Tc00.1047053506637.30 Uncharacterized protein in Trypanosoma cruzi [Q4DD05]

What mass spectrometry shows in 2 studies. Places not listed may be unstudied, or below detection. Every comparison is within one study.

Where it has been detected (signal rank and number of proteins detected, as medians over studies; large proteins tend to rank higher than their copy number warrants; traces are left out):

• cultured cells: #730 of 3300 (1 study)
• cultured cells (Trypanosoma cruzi with Rattus norvegicus): #920 of 3100 (1 study)
• epimastigotes: #3500 of 7500 (1 study)
• amastigotes: #2900 of 4700 (1 study)

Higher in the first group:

• Trypanosoma cruzi Sylvio X10 metacyclic trypomastigotes purified from culture vs Trypanosoma cruzi Sylvio X10 epimastigotes from axenic culture | metacyclic trypomastigotes vs epimastigotes | 2.6× (n=4)
• Trypanosoma cruzi Sylvio X10 amastigotes purified from infected H9-C2 cardiomyocyte cultures vs Trypanosoma cruzi Sylvio X10 epimastigotes from axenic culture | amastigotes vs epimastigotes | 16× (n=4)
• Trypanosoma cruzi Sylvio X10 cell culture-derived trypomastigotes from infected H9-C2 cardiomyocyte cultures vs Trypanosoma cruzi Sylvio X10 epimastigotes from axenic culture | cell-derived trypomastigotes vs epimastigotes | 23× (n=4)